**VAS1 (Valine--tRNA ligase, mitochondrial) in Saccharomyces cerevisiae**

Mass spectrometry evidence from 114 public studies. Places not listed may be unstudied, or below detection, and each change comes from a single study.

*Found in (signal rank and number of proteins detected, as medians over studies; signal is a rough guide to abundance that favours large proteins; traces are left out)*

- cultured cells [#180 of 2800 (94 studies, middle half 110 to 260)]
- colonies [#240 of 2500 (1 study)]
- meiotic cells [#310 of 2600 (1 study)]

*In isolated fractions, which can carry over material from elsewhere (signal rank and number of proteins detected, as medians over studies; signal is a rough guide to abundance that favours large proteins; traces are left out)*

- cultured cells, soluble fraction [#100 of 2200 (4 studies, 76 to 160)]
- cultured cells, insoluble fraction [#160 of 3000 (2 studies, 150 to 160)]
- cultured cells, chromatin [#200 of 4300 (2 studies, 180 to 220)]
- cultured cells, cytosol [#160 of 2600 (1 study)]
- cultured cells, vacuoles [#120 of 1200 (3 studies, 100 to 410)]
- cultured cells, vacuolar membrane [#250 of 2600 (1 study)]
- cultured cells, ribosomes [#240 of 1900 (1 study)]
- cultured cells, polysome fraction F2 (disomes) [#170 of 920 (1 study)]
- cultured cells, monosome fraction F1 [#190 of 1000 (1 study)]
- cultured cells, heavy polysome fraction F5 [#160 of 680 (1 study)]
- cultured cells, polysome fraction F4 [#180 of 810 (1 study)]
- cultured cells, polysome fraction F3 [#190 of 840 (1 study)]
- cultured cells, 3,000 g pellet [#400 of 3900 (1 study)]
- cultured cells, nucleus [#380 of 3400 (2 studies, 320 to 440)]
- cultured cells, 1,000 g pellet [#440 of 3900 (1 study)]
- cultured cells, 12,000 g pellet [#450 of 3600 (1 study)]
- cultured cells, 24,000 g pellet [#450 of 3400 (1 study)]
- cultured cells, 6,000 g pellet [#550 of 4000 (1 study)]
- cultured cells, mitochondria [#520 of 2700 (6 studies, 110 to 890)]

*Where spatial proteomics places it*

- cytosol [yeast cells]

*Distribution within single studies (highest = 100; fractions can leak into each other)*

- fractions of cultured cells: whole 100, crude membranes 12, ER membranes, Rtn1 immunoisolation 8, carbonate-washed membranes 6
- fractions of cultured cells: cytosol 100, 3,000 g pellet 38, 1,000 g pellet 31, 6,000 g pellet 22, down to 78,000 g pellet 6

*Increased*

- Saccharomyces cerevisiae cells; Hsf1 depletion with Msn2/Msn4 deletion vs wild type, at 37 °C for 60 min: 1.5-fold (n=3)
- clarified lysate of Saccharomyces cerevisiae BY4742 cells from log-phase culture; desiccated and rehydrated soluble fraction vs total lysate: 1.8-fold (n=3)

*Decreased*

- Saccharomyces cerevisiae chemostat cultures at dilution rate 0.2 per hour; nitrogen limitation (C/N 50) vs carbon limitation: 1.4-fold (n=2)
- Saccharomyces cerevisiae homogenic eIF4G1-only strain cells grown in SCD medium; H2O2 (0.4 mM, 1 h) vs unstressed, eIF4G1-only strain: 1.5-fold (n=4)
- Saccharomyces cerevisiae cells; ethanol vs glucose as carbon source, wild type: 1.8-fold (n=4)

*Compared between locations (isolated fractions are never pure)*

- high-speed sedimentation fractions of cross-linked lysate of Saccharomyces cerevisiae cells expressing Myc-tagged Tpk3; pellet vs supernatant fraction, unstressed: 23-fold lower (n=3)
- Saccharomyces cerevisiae cells expressing Elo3 bait grown in SCD complete medium; Elo3-isolated ER membranes vs whole cell lysate: 5.4-fold lower (n=3)
- Saccharomyces cerevisiae cells expressing Rtn1 bait grown in SCD complete medium; Rtn1-isolated ER membranes vs whole cell lysate: 5.6-fold lower (n=3)

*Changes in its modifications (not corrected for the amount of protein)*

- S512 phosphorylation (P07806): Saccharomyces cerevisiae cells grown in synthetic dextrose complete medium; rapamycin for 1 h vs untreated, in npr1 deletion cells: 3-fold lower (n=3)
- T38 phosphorylation (P07806): Saccharomyces cerevisiae wild-type cells grown in synthetic dextrose complete medium; nitrogen starvation vs exponential growth, wild type: 3.1-fold lower (n=6)